# PE 16:0_20:4;O2

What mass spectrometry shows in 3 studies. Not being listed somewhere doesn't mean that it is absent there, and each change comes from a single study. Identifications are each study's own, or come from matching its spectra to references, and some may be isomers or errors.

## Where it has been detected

• MDA-MB-231 cells (Homo sapiens) [1 study]

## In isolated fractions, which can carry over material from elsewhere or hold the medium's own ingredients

• skeletal muscle, mitochondria (Mus musculus) [1 study]

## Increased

• 1 µM RSL3 vs DMSO, 2 h, in human MDA-MB-231 breast cancer cells: 3.1-fold (n=5)
• 1 µM RSL3 (4 h) vs DMSO, in human MDA-MB-231 breast cancer cells: 1.5-fold (n=3)

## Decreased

• Zeb1 knockdown vs control shRNA, DMSO, 2 h, in human MDA-MB-231 breast cancer cells: 3.2-fold (n=3)
• Zeb1 knockdown vs control shRNA, 1 µM RSL3, 2 h, in human MDA-MB-231 breast cancer cells: 12-fold (n=3)